Title: NCU05983 – 3,4-dihydroxy-2-butanone 4-phosphate synthase, Neurospora crassa

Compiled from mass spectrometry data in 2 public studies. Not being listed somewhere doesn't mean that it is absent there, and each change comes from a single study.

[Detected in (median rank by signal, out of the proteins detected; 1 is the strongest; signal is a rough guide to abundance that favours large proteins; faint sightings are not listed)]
* conidia; #1500 of 3600 (1 study)
* cultured cells; #1500 of 2800 (1 study)
* mycelium; #1700 of 3600 (1 study)